LPU83_2262 Putative cell agglutination protein PB2C8,01, Rhizobium favelukesii

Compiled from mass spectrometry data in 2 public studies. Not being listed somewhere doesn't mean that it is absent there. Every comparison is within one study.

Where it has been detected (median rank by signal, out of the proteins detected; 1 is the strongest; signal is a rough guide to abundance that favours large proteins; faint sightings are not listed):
- cultured cells: rank 630 of 3300 (1 study)

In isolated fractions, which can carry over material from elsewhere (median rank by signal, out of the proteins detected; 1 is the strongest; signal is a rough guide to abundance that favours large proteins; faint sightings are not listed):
- cultured cells, membranes: rank 70 of 2800 (1 study)
- cultured cells, cytosol: rank 280 of 1800 (1 study)